**Macaca mulatta GET3 Guided entry of tail-anchored proteins factor 3, ATPase**

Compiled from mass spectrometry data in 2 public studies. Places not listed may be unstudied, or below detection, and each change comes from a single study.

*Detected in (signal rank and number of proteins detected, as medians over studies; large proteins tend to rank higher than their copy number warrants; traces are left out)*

- supramarginal gyrus — #610 of 6200 (1 study)
- hypothalamus — #620 of 6100 (1 study)
- superior temporal gyrus — #640 of 6000 (1 study)
- pituitary gland — #720 of 7200 (1 study)
- adrenal gland — #720 of 7100 (1 study)
- hippocampus — #740 of 5800 (1 study)
- frontal pole — #760 of 6000 (1 study)
- kidney — #760 of 5900 (1 study)
- stomach — #1000 of 6600 (1 study)
- pancreas — #930 of 5300 (1 study)
- thyroid gland — #980 of 5000 (1 study)
- skin of back — #1100 of 5300 (1 study)
- thymus — #1300 of 6800 (1 study)
- ovary — #1000 of 4400 (1 study)
- cecum — #1200 of 6500 (1 study)
- dorsolateral prefrontal cortex — #530 of 1100 (1 study)
- spleen — #1300 of 6400 (1 study)
- skeletal muscle — #750 of 2000 (1 study)
- primary visual cortex — #590 of 1200 (1 study)
- heart — #1000 of 3300 (1 study)
- entorhinal cortex — #630 of 1300 (1 study)
- aortic arch — #1300 of 4800 (1 study)
- lung — #1500 of 6200 (1 study)
- uterus — #1400 of 4800 (1 study)
- fallopian tube — #1700 of 6400 (1 study)
- ileocecum — #1600 of 5300 (1 study)
- femoral vein — #1300 of 3300 (1 study)
- femoral artery — #1400 of 3500 (1 study)
- duodenum — #2000 of 5900 (1 study)
- liver — #1800 of 4900 (1 study)
- facial skin — #1600 of 3400 (1 study)
- carotid artery — #2000 of 4500 (1 study)